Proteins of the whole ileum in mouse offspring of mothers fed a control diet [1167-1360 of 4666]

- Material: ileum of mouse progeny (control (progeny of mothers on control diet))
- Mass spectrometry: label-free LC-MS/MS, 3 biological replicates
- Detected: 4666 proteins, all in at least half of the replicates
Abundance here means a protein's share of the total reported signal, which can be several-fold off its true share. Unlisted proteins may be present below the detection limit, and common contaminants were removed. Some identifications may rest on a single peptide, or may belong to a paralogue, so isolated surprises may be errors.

Rank	Gene	Accession	Name	Share (ppm)
1167	Cops4	O88544	COP9 signalosome complex subunit 4	110
1168	Rbm39	Q8VH51	RNA-binding protein 39	110
1169	Ddc	O88533	Aromatic-L-amino-acid decarboxylase	110
1170	Chchd3	Q9CRB9	MICOS complex subunit Mic19	110
1171	Hook2	Q7TMK6	Protein Hook homolog 2	110
1172	Zzef1	Q5SSH7	Zinc finger ZZ-type and EF-hand domain-containing protein 1	110
1173	Ybx1	P62960	Y-box-binding protein 1	110
1174	Gbp2	Q9Z0E6	Guanylate-binding protein 2	110
1175	Ndufc2	Q9CQ54	NADH dehydrogenase [ubiquinone] 1 subunit C2	110
1176	Lgals6	O54891	Galectin-6	110
1177	B4galnt1	Q09200	Beta-1,4 N-acetylgalactosaminyltransferase 1	110
1178	Pkp3	Q9QY23	Plakophilin-3	110
1179	Src	P05480	Proto-oncogene tyrosine-protein kinase Src	110
1180	Isyna1	Q9JHU9	Inositol-3-phosphate synthase 1	100
1181	Nipsnap1	O55125	Protein NipSnap homolog 1	100
1182	Usp9x	P70398	Ubiquitin carboxyl-terminal hydrolase 9X	100
1183	Lima1	Q9ERG0	LIM domain and actin-binding protein 1	100
1184	Aspn	Q99MQ4	Asporin	100
1185	Acad11	Q80XL6	Acyl-CoA dehydrogenase family member 11	100
1186	Impdh2	P24547	Inosine-5'-monophosphate dehydrogenase 2	100
1187	Metap2	O08663	Methionine aminopeptidase 2	100
1188	Ilf3	Q9Z1X4	Interleukin enhancer-binding factor 3	100
1189	Rab1b	Q9D1G1	Ras-related protein Rab-1B	100
1190	Pmpca	Q9DC61	Mitochondrial-processing peptidase subunit alpha	100
1191	Myl9	Q9CQ19	Myosin regulatory light polypeptide 9	100
1192	Crat	P47934	Carnitine O-acetyltransferase	100
1193	RTRAF	Q9CQE8	RNA transcription, translation and transport factor protein	100
1194	Gpx2	Q9JHC0	Glutathione peroxidase 2	100
1195	Fubp1	Q91WJ8	Far upstream element-binding protein 1	100
1196	Sri	Q6P069	Sorcin	100
1197	Cisd2	Q9CQB5	CDGSH iron-sulfur domain-containing protein 2	100
1198	Csde1	Q91W50	Cold shock domain-containing protein E1	100
1199	P01631	P01631	Ig kappa chain V-II region 26-10	100
1200	Cdipt	Q8VDP6	CDP-diacylglycerol--inositol 3-phosphatidyltransferase	100
1201	Eif4e	P63073	Eukaryotic translation initiation factor 4E	100
1202	Rpl36a	P83882	Large ribosomal subunit protein eL42	100
1203	Gnas	Q6R0H7	Guanine nucleotide-binding protein G(s) subunit alpha isoforms XLas	100
1204	Ppp6r3	Q922D4	Serine/threonine-protein phosphatase 6 regulatory subunit 3	100
1205	Ces1c	P23953	Carboxylesterase 1C	100
1206	Timm44	O35857	Mitochondrial import inner membrane translocase subunit TIM44	100
1207	Pura	P42669	Transcriptional activator protein Pur-alpha	100
1208	Ces1	Q8VCC2	Liver carboxylesterase 1	100
1209	Tst	P52196	Thiosulfate sulfurtransferase	100
1210	Mthfd1l	Q3V3R1	Monofunctional C1-tetrahydrofolate synthase, mitochondrial	100
1211	Mcm2	P97310	DNA replication licensing factor MCM2	100
1212	Nqo2	Q9JI75	Ribosyldihydronicotinamide dehydrogenase [quinone]	100
1213	Hnrnpll	Q921F4	Heterogeneous nuclear ribonucleoprotein L-like	100
1214	Stk24	Q99KH8	Serine/threonine-protein kinase 24	100
1215	Ndufb6	Q3UIU2	NADH dehydrogenase [ubiquinone] 1 beta subcomplex subunit 6	99
1216	Ogn	Q62000	Mimecan	99
1217	Rps28	P62858	Small ribosomal subunit protein eS28	99
1218	Galnt7	Q80VA0	N-acetylgalactosaminyltransferase 7	99
1219	Dsp	E9Q557	Desmoplakin	99
1220	Adam10	O35598	Disintegrin and metalloproteinase domain-containing protein 10	99
1221	Pafah1b3	Q61205	Platelet-activating factor acetylhydrolase IB subunit alpha1	99
1222	Plcg2	Q8CIH5	1-phosphatidylinositol 4,5-bisphosphate phosphodiesterase gamma-2	98
1223	Csnk1a1	Q8BK63	Casein kinase I isoform alpha	98
1224	Cnnm4	Q69ZF7	Metal transporter CNNM4	98
1225	Hpgd	Q8VCC1	15-hydroxyprostaglandin dehydrogenase [NAD(+)]	98
1226	Cd38	P56528	ADP-ribosyl cyclase/cyclic ADP-ribose hydrolase 1	98
1227	Ctsz	Q9WUU7	Cathepsin Z	98
1228	Bphl	Q8R164	Serine hydrolase BPHL	98
1229	Fus	P56959	RNA-binding protein FUS	98
1230	Aimp1	P31230	Aminoacyl tRNA synthase complex-interacting multifunctional protein 1	98
1231	Grhpr	Q91Z53	Glyoxylate reductase/hydroxypyruvate reductase	97
1232	Prxl2a	Q9CYH2	Peroxiredoxin-like 2A	97
1233	Eif5b	Q05D44	Eukaryotic translation initiation factor 5B	97
1234	Tjp1	P39447	Tight junction protein 1	97
1235	Get3	O54984	ATPase GET3	97
1236	Golm1	Q91XA2	Golgi membrane protein 1	97
1237	Mtnd5	P03921	NADH-ubiquinone oxidoreductase chain 5	97
1238	Eif5	P59325	Eukaryotic translation initiation factor 5	97
1239	Uqcrb	Q9D855	Cytochrome b-c1 complex subunit 7	97
1240	Npc1l1	Q6T3U4	NPC1-like intracellular cholesterol transporter 1	97
1241	Psmb9	P28076	Proteasome subunit beta type-9	96
1242	Uap1	Q91YN5	UDP-N-acetylhexosamine pyrophosphorylase	96
1243	Copg2	Q9QXK3	Coatomer subunit gamma-2	96
1244	Naxd	Q9CZ42	ATP-dependent (S)-NAD(P)H-hydrate dehydratase	96
1245	Ppp1r12a	Q9DBR7	Protein phosphatase 1 regulatory subunit 12A	96
1246	Vasp	P70460	Vasodilator-stimulated phosphoprotein	96
1247	Prdx4	O08807	Peroxiredoxin-4	95
1248	Ube2i	P63280	SUMO-conjugating enzyme UBC9	95
1249	Nqo1	Q64669	NAD(P)H dehydrogenase [quinone] 1	95
1250	Pon2	Q62086	Serum paraoxonase/arylesterase 2	95
1251	Atp13a1	Q9EPE9	Endoplasmic reticulum transmembrane helix translocase	95
1252	Kpna4	O35343	Importin subunit alpha-3	95
1253	Spcs3	Q6ZWQ7	Signal peptidase complex subunit 3	95
1254	Tmigd1	Q9D7L8	Transmembrane and immunoglobulin domain-containing protein 1	94
1255	Rpl29	P47915	Large ribosomal subunit protein eL29	94
1256	Hmgcs1	Q8JZK9	Hydroxymethylglutaryl-CoA synthase, cytoplasmic	94
1257	Ass1	P16460	Argininosuccinate synthase	94
1258	Npepl1	Q6NSR8	Probable aminopeptidase NPEPL1	94
1259	Gstm5	P48774	Glutathione S-transferase Mu 5	94
1260	Dph5	Q9CWQ0	Diphthine methyl ester synthase	94
1261	Khk	P97328	Ketohexokinase	94
1262	Magt1	Q9CQY5	Dolichyl-diphosphooligosaccharide--protein glycosyltransferase subunit MAGT1	94
1263	Pdlim7	Q3TJD7	PDZ and LIM domain protein 7	94
1264	Cops2	P61202	COP9 signalosome complex subunit 2	94
1265	Ndufv2	Q9D6J6	NADH dehydrogenase [ubiquinone] flavoprotein 2, mitochondrial	94
1266	Uba2	Q9Z1F9	SUMO-activating enzyme subunit 2	93
1267	Akr1b7	P21300	Aldo-keto reductase family 1 member B7	93
1268	Itga6	Q61739	Integrin alpha-6	93
1269	Srp54	P14576	Signal recognition particle subunit SRP54	93
1270	Sod2	P09671	Superoxide dismutase [Mn], mitochondrial	93
1271	Acot9	Q9R0X4	Acyl-coenzyme A thioesterase 9, mitochondrial	93
1272	Ndufb7	Q9CR61	NADH dehydrogenase [ubiquinone] 1 beta subcomplex subunit 7	93
1273	Smu1	Q3UKJ7	WD40 repeat-containing protein SMU1	93
1274	Retsat	Q64FW2	All-trans-retinol 13,14-reductase	93
1275	Acot13	Q9CQR4	Acyl-coenzyme A thioesterase 13	92
1276	Srp68	Q8BMA6	Signal recognition particle subunit SRP68	92
1277	Snx1	Q9WV80	Sorting nexin-1	92
1278	Gne	Q91WG8	Bifunctional UDP-N-acetylglucosamine 2-epimerase/N-acetylmannosamine kinase	91
1279	Snrpa	Q62189	U1 small nuclear ribonucleoprotein A	91
1280	Slc16a1	P53986	Monocarboxylate transporter 1	91
1281	Mfap4	Q9D1H9	Microfibril-associated glycoprotein 4	91
1282	Arfip1	G5E8V9	Arfaptin-1	91
1283	Cir1	Q9DA19	Corepressor interacting with RBPJ 1	91
1284	Mta2	Q9R190	Metastasis-associated protein MTA2	91
1285	H1-1	P43275	Histone H1.1	90
1286	Lmnb2	P21619	Lamin-B2	90
1287	Ndufb5	Q9CQH3	NADH dehydrogenase [ubiquinone] 1 beta subcomplex subunit 5, mitochondrial	90
1288	Ostc	Q78XF5	Oligosaccharyltransferase complex subunit OSTC	90
1289	Rab18	P35293	Ras-related protein Rab-18	90
1290	Slc15a1	Q9JIP7	Solute carrier family 15 member 1	90
1291	Lamp2	P17047	Lysosome-associated membrane glycoprotein 2	90
1292	Ppp3ca	P63328	Protein phosphatase 3 catalytic subunit alpha	90
1293	Cul1	Q9WTX6	Cullin-1	89
1294	Gstm3	P19639	Glutathione S-transferase Mu 3	89
1295	Acad8	Q9D7B6	Isobutyryl-CoA dehydrogenase, mitochondrial	89
1296	Dkc1	Q9ESX5	H/ACA ribonucleoprotein complex subunit DKC1	89
1297	Ufl1	Q8CCJ3	E3 UFM1-protein ligase 1	89
1298	Gstt1	Q64471	Glutathione S-transferase theta-1	89
1299	Lrba	Q9ESE1	Lipopolysaccharide-responsive and beige-like anchor protein	89
1300	Prkag1	O54950	5'-AMP-activated protein kinase subunit gamma-1	89
1301	Slc43a3	A2AVZ9	Equilibrative nucleobase transporter 1	89
1302	Esrp1	Q3US41	Epithelial splicing regulatory protein 1	89
1303	Cnot1	Q6ZQ08	CCR4-NOT transcription complex subunit 1	89
1304	Rhog	P84096	Rho-related GTP-binding protein RhoG	88
1305	Flii	Q9JJ28	Protein flightless-1 homolog	88
1306	Hexa	P29416	Beta-hexosaminidase subunit alpha	88
1307	Tmem14c	Q9CQN6	Transmembrane protein 14C	88
1308	Srsf3	P84104	Serine/arginine-rich splicing factor 3	88
1309	Mccc2	Q3ULD5	Methylcrotonoyl-CoA carboxylase beta chain, mitochondrial	88
1310	Bcl2l15	Q08ED0	Bcl-2-like protein 15	88
1311	Ace	P09470	Angiotensin-converting enzyme	88
1312	Ndufb4	Q9CQC7	NADH dehydrogenase [ubiquinone] 1 beta subcomplex subunit 4	88
1313	Stard10	Q9JMD3	START domain-containing protein 10	88
1314	Cd82	P40237	CD82 antigen	87
1315	Galk1	Q9R0N0	Galactokinase	87
1316	Dek	Q7TNV0	Protein DEK	87
1317	Parp9	Q8CAS9	Protein mono-ADP-ribosyltransferase PARP9	87
1318	Csk	P41241	Tyrosine-protein kinase CSK	87
1319	Huwe1	Q7TMY8	E3 ubiquitin-protein ligase HUWE1	87
1320	Dnajc3	Q91YW3	DnaJ homolog subfamily C member 3	87
1321	Mogat2	Q80W94	2-acylglycerol O-acyltransferase 2	87
1322	Pc	Q05920	Pyruvate carboxylase, mitochondrial	87
1323	Rps21	Q9CQR2	Small ribosomal subunit protein eS21	87
1324	Pitrm1	Q8K411	Presequence protease, mitochondrial	87
1325	Asns	Q61024	Asparagine synthetase [glutamine-hydrolyzing]	86
1326	Acot2	Q9QYR9	Acyl-coenzyme A thioesterase 2, mitochondrial	86
1327	Cope	O89079	Coatomer subunit epsilon	86
1328	Rap1gds1	E9Q912	Rap1 GTPase-GDP dissociation stimulator 1	85
1329	Snx3	O70492	Sorting nexin-3	85
1330	Tecr	Q9CY27	Very-long-chain enoyl-CoA reductase	85
1331	Septin5	Q9Z2Q6	Septin-5	85
1332	Srprb	P47758	Signal recognition particle receptor subunit beta	85
1333	Ssrp1	Q08943	FACT complex subunit SSRP1	85
1334	Nid1	P10493	Nidogen-1	85
1335	Sik3	Q6P4S6	Serine/threonine-protein kinase SIK3	85
1336	Col12a1	Q60847	Collagen alpha-1(XII) chain	84
1337	Sf3a3	Q9D554	Splicing factor 3A subunit 3	84
1338	Ndufa2	Q9CQ75	NADH dehydrogenase [ubiquinone] 1 alpha subcomplex subunit 2	84
1339	Sypl1	O09117	Synaptophysin-like protein 1	84
1340	Psmb5	O55234	Proteasome subunit beta type-5	84
1341	Hspa4l	P48722	Heat shock 70 kDa protein 4L	84
1342	Mcm3	P25206	DNA replication licensing factor MCM3	84
1343	Acot7	Q91V12	Cytosolic acyl coenzyme A thioester hydrolase	84
1344	Ptcd3	Q14C51	Small ribosomal subunit protein mS39	84
1345	Nsfl1c	Q9CZ44	NSFL1 cofactor p47	83
1346	Naga	Q9QWR8	Alpha-N-acetylgalactosaminidase	83
1347	Plgrkt	Q9D3P8	Plasminogen receptor (KT)	83
1348	Slc6a19	Q9D687	Sodium-dependent neutral amino acid transporter B(0)AT1	83
1349	Gpx4	O70325	Phospholipid hydroperoxide glutathione peroxidase GPX4	83
1350	Ptp4a2	O70274	Protein tyrosine phosphatase type IVA 2	83
1351	Klc4	Q9DBS5	Kinesin light chain 4	83
1352	Ccar2	Q8VDP4	Cell cycle and apoptosis regulator protein 2	83
1353	Nmi	O35309	N-myc-interactor	83
1354	Opa1	P58281	Dynamin-like GTPase OPA1, mitochondrial	83
1355	Ndufa5	Q9CPP6	NADH dehydrogenase [ubiquinone] 1 alpha subcomplex subunit 5	82
1356	Defa4	P28311	Defensin alpha 4	82
1357	Scfd1	Q8BRF7	Sec1 family domain-containing protein 1	82
1358	Purb	O35295	Transcriptional regulator protein Pur-beta	82
1359	Ykt6	Q9CQW1	Synaptobrevin homolog YKT6	82
1360	Sec22b	O08547	Vesicle-trafficking protein SEC22b	82